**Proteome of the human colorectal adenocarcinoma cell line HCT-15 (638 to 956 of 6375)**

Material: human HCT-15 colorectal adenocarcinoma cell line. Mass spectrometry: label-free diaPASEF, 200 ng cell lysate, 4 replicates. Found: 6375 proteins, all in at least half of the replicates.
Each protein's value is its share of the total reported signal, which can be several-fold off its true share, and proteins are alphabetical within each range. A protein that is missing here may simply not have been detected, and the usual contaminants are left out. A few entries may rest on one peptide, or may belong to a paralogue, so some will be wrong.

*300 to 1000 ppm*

| gene | protein id | name |
| --- | --- | --- |
| ADI1 | Q9BV57 | Acireductone dioxygenase |
| ARPC5 | O15511 | Actin-related protein 2/3 complex subunit 5 |
| ARPC5L | Q9BPX5 | Actin-related protein 2/3 complex subunit 5-like protein |
| ATOX1 | O00244 | Copper transport protein ATOX1 |
| ATP5F1A | P25705 | ATP synthase F(1) complex subunit alpha, mitochondrial |
| BID | P55957 | BH3-interacting domain death agonist |
| CCT3 | P49368 | T-complex protein 1 subunit gamma |
| CD320 | Q9NPF0 | CD320 antigen |
| CIAO2B | Q9Y3D0 | Cytosolic iron-sulfur assembly component 2B |
| COX19 | Q49B96 | Cytochrome c oxidase assembly protein COX19 |
| CTTN | Q14247 | Src substrate cortactin |
| CZIB | Q9NWV4 | CXXC motif containing zinc binding protein |
| EIF4E | P06730 | Eukaryotic translation initiation factor 4E |
| ERICH5 | Q6P6B1 | Glutamate-rich protein 5 |
| FDX1 | P10109 | Adrenodoxin, mitochondrial |
| FLYWCH2 | Q96CP2 | FLYWCH family member 2 |
| HGH1 | Q9BTY7 | Protein HGH1 homolog |
| IRF2BPL | Q9H1B7 | Probable E3 ubiquitin-protein ligase IRF2BPL |
| ITGA5 | P08648 | Integrin alpha-5 |
| LAD1 | O00515 | Ladinin-1 |
| LSM5 | Q9Y4Y9 | U6 snRNA-associated Sm-like protein LSm5 |
| MRGBP | Q9NV56 | MRG/MORF4L-binding protein |
| NAPG | Q99747 | Gamma-soluble NSF attachment protein |
| NDUFB8 | O95169 | NADH dehydrogenase [ubiquinone] 1 beta subcomplex subunit 8, mitochondrial |
| PDLIM5 | Q96HC4 | PDZ and LIM domain protein 5 |
| PEF1 | Q9UBV8 | Peflin |
| PXN | P49023 | Paxillin |
| RBM4B | Q9BQ04 | RNA-binding protein 4B |
| RGS10 | O43665 | Regulator of G-protein signaling 10 |
| RPL11 | P62913 | Large ribosomal subunit protein uL5 |
| RPL24 | P83731 | Large ribosomal subunit protein eL24 |
| RPL3 | P39023 | Large ribosomal subunit protein uL3 |
| RPS27 | P42677 | Small ribosomal subunit protein eS27 |
| SP100 | P23497 | Nuclear autoantigen Sp-100 |
| SPAG7 | O75391 | Sperm-associated antigen 7 |
| SRRM2 | Q9UQ35 | Serine/arginine repetitive matrix protein 2 |
| SSNA1 | O43805 | Microtubule nucleation factor SSNA1 |
| STX12 | Q86Y82 | Syntaxin-12 |
| TIMM10 | P62072 | Mitochondrial import inner membrane translocase subunit Tim10 |
| TSC22D1 | Q15714 | TSC22 domain family protein 1 |
| TSSC4 | Q9Y5U2 | U5 small nuclear ribonucleoprotein TSSC4 |
| UBE2Z | Q9H832 | Ubiquitin-conjugating enzyme E2 Z |
| UBFD1 | O14562 | Ubiquitin domain-containing protein UBFD1 |
| USO1 | O60763 | General vesicular transport factor p115 |
| WBP4 | O75554 | WW domain-binding protein 4 |
| YARS1 | P54577 | Tyrosine--tRNA ligase, cytoplasmic |

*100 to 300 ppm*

| symbol | accession | protein |
| --- | --- | --- |
| ACP2 | P11117 | Lysosomal acid phosphatase |
| ADGRE5 | P48960 | Adhesion G protein-coupled receptor E5 |
| AK3 | Q9UIJ7 | GTP:AMP phosphotransferase AK3, mitochondrial |
| AKAP8 | O43823 | A-kinase anchor protein 8 |
| ANXA1 | P04083 | Annexin A1 |
| ARFGAP1 | Q8N6T3 | ADP-ribosylation factor GTPase-activating protein 1 |
| ASDURF | L0R819 | ASNSD1 upstream open reading frame protein |
| ATG3 | Q9NT62 | Ubiquitin-like-conjugating enzyme ATG3 |
| ATP5MG | O75964 | ATP synthase F(0) complex subunit g, mitochondrial |
| ATXN2 | Q99700 | Ataxin-2 |
| AVEN | Q9NQS1 | Cell death regulator Aven |
| BAD | Q92934 | Bcl2-associated agonist of cell death |
| BAIAP2 | Q9UQB8 | BAR/IMD domain-containing adapter protein 2 |
| BBLN | Q9BUW7 | Bublin coiled-coil protein |
| BCAP31 | P51572 | B-cell receptor-associated protein 31 |
| BCAS2 | O75934 | Pre-mRNA-splicing factor SPF27 |
| BCCIP | Q9P287 | BRCA2 and CDKN1A-interacting protein |
| BNIP3L | O60238 | BCL2/adenovirus E1B 19 kDa protein-interacting protein 3-like |
| BTF3L4 | Q96K17 | Transcription factor BTF3 homolog 4 |
| C1D | Q13901 | Nuclear nucleic acid-binding protein C1D |
| C9orf40 | Q8IXQ3 | Uncharacterized protein C9orf40 |
| CAAP1 | Q9H8G2 | Caspase activity and apoptosis inhibitor 1 |
| CALB2 | P22676 | Calretinin |
| CAP1 | Q01518 | Adenylyl cyclase-associated protein 1 |
| CAPZB | P47756 | F-actin-capping protein subunit beta |
| CCDC124 | Q96CT7 | Coiled-coil domain-containing protein 124 |
| CCDC6 | Q16204 | Coiled-coil domain-containing protein 6 |
| CCT2 | P78371 | T-complex protein 1 subunit beta |
| CCT5 | P48643 | T-complex protein 1 subunit epsilon |
| CD99 | P14209 | CD99 antigen |
| CDC26 | Q8NHZ8 | Anaphase-promoting complex subunit CDC26 |
| CDH1 | P12830 | Cadherin-1 |
| CDH3 | P22223 | Cadherin-3 |
| CDKN2AIPNL | Q96HQ2 | CDKN2AIP N-terminal-like protein |
| CHCHD10 | Q8WYQ3 | Coiled-coil-helix-coiled-coil-helix domain-containing protein 10, mitochondrial |
| CHCHD6 | Q9BRQ6 | MICOS complex subunit MIC25 |
| CHMP1A | Q9HD42 | Charged multivesicular body protein 1a |
| CHORDC1 | Q9UHD1 | Cysteine and histidine-rich domain-containing protein 1 |
| CKS1B | P61024 | Cyclin-dependent kinases regulatory subunit 1 |
| CLIC4 | Q9Y696 | Chloride intracellular channel protein 4 |
| CLIP1 | P30622 | CAP-Gly domain-containing linker protein 1 |
| CLPP | Q16740 | ATP-dependent Clp protease proteolytic subunit, mitochondrial |
| COA7 | Q96BR5 | Cytochrome c oxidase assembly factor 7 |
| COMMD9 | Q9P000 | COMM domain-containing protein 9 |
| COQ9 | O75208 | Ubiquinone biosynthesis protein COQ9, mitochondrial |
| CPD | O75976 | Carboxypeptidase D |
| CPSF6 | Q16630 | Cleavage and polyadenylation specificity factor subunit 6 |
| CRELD2 | Q6UXH1 | Protein disulfide isomerase CRELD2 |
| CRK | P46108 | Adapter molecule crk |
| CSNK2B | P67870 | Casein kinase II subunit beta |
| CSRP1 | P21291 | Cysteine and glycine-rich protein 1 |
| CUSTOS | Q96C57 | Protein CUSTOS |
| CWC15 | Q9P013 | Spliceosome-associated protein CWC15 homolog |
| CXADR | P78310 | Coxsackievirus and adenovirus receptor |
| DAG1 | Q14118 | Dystroglycan 1 |
| DCTN3 | O75935 | Dynactin subunit 3 |
| DNAJA2 | O60884 | DnaJ homolog subfamily A member 2 |
| DNAJC9 | Q8WXX5 | DnaJ homolog subfamily C member 9 |
| DOHH | Q9BU89 | Deoxyhypusine hydroxylase |
| DPM3 | Q9P2X0 | Dolichol-phosphate mannosyltransferase subunit 3 |
| DSG2 | Q14126 | Desmoglein-2 |
| DSTN | P60981 | Destrin |
| DYNLL2 | Q96FJ2 | Dynein light chain 2, cytoplasmic |
| ECE1 | P42892 | Endothelin-converting enzyme 1 |
| ECI1 | P42126 | Enoyl-CoA delta isomerase 1, mitochondrial |
| EEA1 | Q15075 | Early endosome antigen 1 |
| EEF1E1 | O43324 | Eukaryotic translation elongation factor 1 epsilon-1 |
| EEF2 | P13639 | Elongation factor 2 |
| EIF3K | Q9UBQ5 | Eukaryotic translation initiation factor 3 subunit K |
| EIF4G1 | Q04637 | Eukaryotic translation initiation factor 4 gamma 1 |
| EML6 | Q6ZMW3 | Echinoderm microtubule-associated protein-like 6 |
| ENAH | Q8N8S7 | Protein enabled homolog |
| EPS15 | P42566 | Epidermal growth factor receptor substrate 15 |
| FXN | Q16595 | Frataxin, mitochondrial |
| GAA | P10253 | Lysosomal alpha-glucosidase |
| GATD3 | P0DPI2 | Glutamine amidotransferase-like class 1 domain-containing protein 3, mitochondrial |
| GGA3 | Q9NZ52 | ADP-ribosylation factor-binding protein GGA3 |
| GGH | Q92820 | Gamma-glutamyl hydrolase |
| GID8 | Q9NWU2 | Glucose-induced degradation protein 8 homolog |
| GLRX | P35754 | Glutaredoxin-1 |
| GLRX3 | O76003 | Glutaredoxin-3 |
| GNG12 | Q9UBI6 | Guanine nucleotide-binding protein G(I)/G(S)/G(O) subunit gamma-12 |
| GOLGA2 | Q08379 | Golgin subfamily A member 2 |
| GOLGB1 | Q14789 | Golgin subfamily B member 1 |
| GOLM1 | Q8NBJ4 | Golgi membrane protein 1 |
| GPALPP1 | Q8IXQ4 | GPALPP motifs-containing protein 1 |
| GRN | P28799 | Progranulin |
| GTF2F1 | P35269 | General transcription factor IIF subunit 1 |
| HDDC2 | Q7Z4H3 | 5'-deoxynucleotidase HDDC2 |
| HDGFL2 | Q7Z4V5 | Hepatoma-derived growth factor-related protein 2 |
| HINT2 | Q9BX68 | Adenosine 5'-monophosphoramidase HINT2 |
| HMOX2 | P30519 | Heme oxygenase 2 |
| HNRNPA3 | P51991 | Heterogeneous nuclear ribonucleoprotein A3 |
| HNRNPH2 | P55795 | Heterogeneous nuclear ribonucleoprotein H2 |
| HNRNPL | P14866 | Heterogeneous nuclear ribonucleoprotein L |
| HNRNPM | P52272 | Heterogeneous nuclear ribonucleoprotein M |
| HPRT1 | P00492 | Hypoxanthine-guanine phosphoribosyltransferase |
| HSPH1 | Q92598 | Heat shock protein 105 kDa |
| HYOU1 | Q9Y4L1 | Hypoxia up-regulated protein 1 |
| IDI1 | Q13907 | Isopentenyl-diphosphate Delta-isomerase 1 |
| IRGQ | Q8WZA9 | Immunity-related GTPase family Q protein |
| ISY1 | Q9ULR0 | Pre-mRNA-splicing factor ISY1 homolog |
| ITGA3 | P26006 | Integrin alpha-3 |
| ITPA | Q9BY32 | Inosine triphosphate pyrophosphatase |
| ITPRID2 | P28290 | Protein ITPRID2 |
| KDM5C | P41229 | Lysine-specific demethylase 5C |
| KIAA1143 | Q96AT1 | Uncharacterized protein KIAA1143 |
| KLC3 | Q6P597 | Kinesin light chain 3 |
| KNSTRN | Q9Y448 | Small kinetochore-associated protein |
| KPNA3 | O00505 | Importin subunit alpha-4 |
| KPNB1 | Q14974 | Importin subunit beta-1 |
| KTN1 | Q86UP2 | Kinectin |
| LAMTOR1 | Q6IAA8 | Ragulator complex protein LAMTOR1 |
| LEO1 | Q8WVC0 | RNA polymerase-associated protein LEO1 |
| LMAN1 | P49257 | Protein ERGIC-53 |
| LMAN2 | Q12907 | Vesicular integral-membrane protein VIP36 |
| LPP | Q93052 | Lipoma-preferred partner |
| LRRFIP2 | Q9Y608 | Leucine-rich repeat flightless-interacting protein 2 |
| LSM1 | O15116 | U6 snRNA-associated Sm-like protein LSm1 |
| LSM12 | Q3MHD2 | Protein LSM12 |
| LSM6 | P62312 | U6 snRNA-associated Sm-like protein LSm6 |
| LSR | Q86X29 | Lipolysis-stimulated lipoprotein receptor |
| MAGEB2 | O15479 | Melanoma-associated antigen B2 |
| MAGOH | P61326 | Protein mago nashi homolog |
| MAN2B1 | O00754 | Lysosomal alpha-mannosidase |
| MAPRE1 | Q15691 | Microtubule-associated protein RP/EB family member 1 |
| MAPT | P10636 | Microtubule-associated protein tau |
| MATR3 | P43243 | Matrin-3 |
| MBD3 | O95983 | Methyl-CpG-binding domain protein 3 |
| MCAM | P43121 | Cell surface glycoprotein MUC18 |
| MDH1 | P40925 | Malate dehydrogenase, cytoplasmic |
| MED29 | Q9NX70 | Mediator of RNA polymerase II transcription subunit 29 |
| MIX23 | Q4VC31 | Protein MIX23 |
| MKKS | Q9HB66 | Alternative protein MKKS |
| MPST | P25325 | 3-mercaptopyruvate sulfurtransferase |
| MRPL42 | Q9Y6G3 | Large ribosomal subunit protein mL42 |
| MRPS22 | P82650 | Small ribosomal subunit protein mS22 |
| MRPS28 | Q9Y2Q9 | Small ribosomal subunit protein bS1m |
| MT2A | P02795 | Metallothionein-2 |
| MTHFD2 | P13995 | Bifunctional methylenetetrahydrofolate dehydrogenase/cyclohydrolase, mitochondrial |
| MYH9 | P35579 | Myosin-9 |
| NCOA5 | Q9HCD5 | Nuclear receptor coactivator 5 |
| NCSTN | Q92542 | Nicastrin |
| NDUFA5 | Q16718 | NADH dehydrogenase [ubiquinone] 1 alpha subcomplex subunit 5 |
| NDUFB1 | O75438 | NADH dehydrogenase [ubiquinone] 1 beta subcomplex subunit 1 |
| NDUFC1 | O43677 | NADH dehydrogenase [ubiquinone] 1 subunit C1, mitochondrial |
| NPC2 | P61916 | NPC intracellular cholesterol transporter 2 |
| NPM3 | O75607 | Nucleoplasmin-3 |
| NRAS | P01111 | GTPase NRas |
| NUFIP2 | Q7Z417 | FMR1-interacting protein NUFIP2 |
| NUP54 | Q7Z3B4 | Nucleoporin p54 |
| NUP58 | Q9BVL2 | Nucleoporin p58/p45 |
| OGFR | Q9NZT2 | Opioid growth factor receptor |
| PACSIN2 | Q9UNF0 | Protein kinase C and casein kinase substrate in neurons protein 2 |
| PAF1 | Q8N7H5 | RNA polymerase II-associated factor 1 homolog |
| PAICS | P22234 | Bifunctional phosphoribosylaminoimidazole carboxylase/phosphoribosylaminoimidazole succinocarboxamide synthetase |
| PAK2 | Q13177 | Serine/threonine-protein kinase PAK 2 |
| PALM | O75781 | Paralemmin-1 |
| PAXX | Q9BUH6 | Protein PAXX |
| PDCD6 | O75340 | Programmed cell death protein 6 |
| PDIA4 | P13667 | Protein disulfide-isomerase A4 |
| PDRG1 | Q9NUG6 | p53 and DNA damage-regulated protein 1 |
| PEA15 | Q15121 | Astrocytic phosphoprotein PEA-15 |
| PHF23 | Q9BUL5 | PHD finger protein 23 |
| PHGDH | O43175 | D-3-phosphoglycerate dehydrogenase |
| PHPT1 | Q9NRX4 | 14 kDa phosphohistidine phosphatase |
| PLP2 | Q04941 | Proteolipid protein 2 |
| PLS3 | P13797 | Plastin-3 |
| PML | P29590 | Protein PML |
| PODXL | O00592 | Podocalyxin |
| POLR2J | P52435 | DNA-directed RNA polymerase II subunit RPB11-a |
| POLR3G | O15318 | DNA-directed RNA polymerase III subunit RPC7 |
| POU2F1 | P14859 | POU domain, class 2, transcription factor 1 |
| PPID | Q08752 | Peptidyl-prolyl cis-trans isomerase D |
| PPIL1 | Q9Y3C6 | Peptidyl-prolyl cis-trans isomerase-like 1 |
| PPP1R2 | P41236 | Protein phosphatase inhibitor 2 |
| PPT1 | P50897 | Palmitoyl-protein thioesterase 1 |
| PQBP1 | O60828 | Polyglutamine-binding protein 1 |
| PSMB2 | P49721 | Proteasome subunit beta type-2 |
| PSME3IP1 | Q9GZU8 | PSME3-interacting protein |
| PSPC1 | Q8WXF1 | Paraspeckle component 1 |
| PTBP2 | Q9UKA9 | Polypyrimidine tract-binding protein 2 |
| RAB35 | Q15286 | Ras-related protein Rab-35 |
| RANBP3 | Q9H6Z4 | Ran-binding protein 3 |
| RBM10 | P98175 | RNA-binding protein 10 |
| RBM3 | P98179 | RNA-binding protein 3 |
| RBPMS | Q93062 | RNA-binding protein with multiple splicing |
| RFC4 | P35249 | Replication factor C subunit 4 |
| RING1 | Q06587 | E3 ubiquitin-protein ligase RING1 |
| RNASET2 | O00584 | Ribonuclease T2 |
| RNF214 | Q8ND24 | RING finger protein 214 |
| RPA2 | P15927 | Replication protein A 32 kDa subunit |
| RPE | Q96AT9 | Ribulose-phosphate 3-epimerase |
| RPL14 | P50914 | Large ribosomal subunit protein eL14 |
| RPL23A | P62750 | Large ribosomal subunit protein uL23 |
| RPL34 | P49207 | Large ribosomal subunit protein eL34 |
| RPL35A | P18077 | Large ribosomal subunit protein eL33 |
| RPL5 | P46777 | Large ribosomal subunit protein uL18 |
| RPL8 | P62917 | Large ribosomal subunit protein uL2 |
| RPS10 | P46783 | Small ribosomal subunit protein eS10 |
| RPS15A | P62244 | Small ribosomal subunit protein uS8 |
| RPS26 | P62854 | Small ribosomal subunit protein eS26 |
| RPS3A | P61247 | Small ribosomal subunit protein eS1 |
| RPS4X | P62701 | Small ribosomal subunit protein eS4, X isoform |
| RPS5 | P46782 | Small ribosomal subunit protein uS7 |
| RTN4 | Q9NQC3 | Reticulon-4 |
| RWDD4 | Q6NW29 | RWD domain-containing protein 4 |
| S100A16 | Q96FQ6 | Protein S100-A16 |
| S100A4 | P26447 | Protein S100-A4 |
| SDC1 | P18827 | Syndecan-1 |
| SFXN1 | Q9H9B4 | Sideroflexin-1 |
| SGTB | Q96EQ0 | Small glutamine-rich tetratricopeptide repeat-containing protein beta |
| SH3KBP1 | Q96B97 | SH3 domain-containing kinase-binding protein 1 |
| SIPA1 | Q96FS4 | Signal-induced proliferation-associated protein 1 |
| SLBP | Q14493 | Histone RNA hairpin-binding protein |
| SLC25A5 | P05141 | ADP/ATP translocase 2 |
| SMAP | O00193 | Small acidic protein |
| SMNDC1 | O75940 | Survival of motor neuron-related-splicing factor 30 |
| SNAP23 | O00161 | Synaptosomal-associated protein 23 |
| SNAP29 | O95721 | Synaptosomal-associated protein 29 |
| SNRPD2 | P62316 | Small nuclear ribonucleoprotein Sm D2 |
| SRRM1 | Q8IYB3 | Serine/arginine repetitive matrix protein 1 |
| SRSF10 | O75494 | Serine/arginine-rich splicing factor 10 |
| SRSF5 | Q13243 | Serine/arginine-rich splicing factor 5 |
| SS18 | Q15532 | Protein SSXT |
| ST14 | Q9Y5Y6 | Suppressor of tumorigenicity 14 protein |
| STAM | Q92783 | Signal transducing adapter molecule 1 |
| SYAP1 | Q96A49 | Synapse-associated protein 1 |
| TAF9 | Q16594 | Transcription initiation factor TFIID subunit 9 |
| TCP1 | P17987 | T-complex protein 1 subunit alpha |
| TFRC | P02786 | Transferrin receptor protein 1 |
| THRAP3 | Q9Y2W1 | Thyroid hormone receptor-associated protein 3 |
| TIMM10B | Q9Y5J6 | Mitochondrial import inner membrane translocase subunit Tim10 B |
| TIMM8B | Q9Y5J9 | Mitochondrial import inner membrane translocase subunit Tim8 B |
| TMEM109 | Q9BVC6 | Voltage-gated monoatomic cation channel TMEM109 |
| TMSB15A/TMSB15B | P0CG34 | Thymosin beta-15A |
| TMSB4X | P62328 | Thymosin beta-4 |
| TNKS1BP1 | Q9C0C2 | 182 kDa tankyrase-1-binding protein |
| TOR1AIP2 | Q8NFQ8 | Torsin-1A-interacting protein 2 |
| TRIP10 | Q15642 | Cdc42-interacting protein 4 |
| TRIP6 | Q15654 | Thyroid receptor-interacting protein 6 |
| TSTD1 | Q8NFU3 | Thiosulfate:glutathione sulfurtransferase |
| TUT4 | Q5TAX3 | Terminal uridylyltransferase 4 |
| TXNL1 | O43396 | Thioredoxin-like protein 1 |
| UBAP2 | Q5T6F2 | Ubiquitin-associated protein 2 |
| UBE2D3 | P61077 | Ubiquitin-conjugating enzyme E2 D3 |
| UBE2M | P61081 | NEDD8-conjugating enzyme Ubc12 |
| UBE2T | Q9NPD8 | Ubiquitin-conjugating enzyme E2 T |
| UBQLN4 | Q9NRR5 | Ubiquilin-4 |
| UBR7 | Q8N806 | Putative E3 ubiquitin-protein ligase UBR7 |
| UBXN7 | O94888 | UBX domain-containing protein 7 |
| UQCC2 | Q9BRT2 | Ubiquinol-cytochrome c reductase complex assembly factor 2 |
| UQCC3 | Q6UW78 | Ubiquinol-cytochrome-c reductase complex assembly factor 3 |
| UQCRC1 | P31930 | Cytochrome b-c1 complex subunit 1, mitochondrial |
| UQCRQ | O14949 | Cytochrome b-c1 complex subunit 8 |
| VAMP8 | Q9BV40 | Vesicle-associated membrane protein 8 |
| VASP | P50552 | Vasodilator-stimulated phosphoprotein |
| VCP | P55072 | Transitional endoplasmic reticulum ATPase |
| VDAC1 | P21796 | Non-selective voltage-gated ion channel VDAC1 |
| VPS4B | O75351 | Vacuolar protein sorting-associated protein 4B |
| WAC | Q9BTA9 | WW domain-containing adapter protein with coiled-coil |
| WASF2 | Q9Y6W5 | Actin-binding protein WASF2 |
| WBP11 | Q9Y2W2 | WW domain-binding protein 11 |
| WTAP | Q15007 | Pre-mRNA-splicing regulator WTAP |
| YAP1 | P46937 | Transcriptional coactivator YAP1 |
| YLPM1 | P49750 | YLP motif-containing protein 1 |
| ZC3H14 | Q6PJT7 | Zinc finger CCCH domain-containing protein 14 |
| ZCCHC8 | Q6NZY4 | Zinc finger CCHC domain-containing protein 8 |
| ZFAND5 | O76080 | AN1-type zinc finger protein 5 |
| ZFAND6 | Q6FIF0 | AN1-type zinc finger protein 6 |
| ZNF185 | O15231 | Zinc finger protein 185 |
| ZNF428 | Q96B54 | Zinc finger protein 428 |
| ZWINT | O95229 | Outer kinetochore KNL1 complex subunit ZWINT |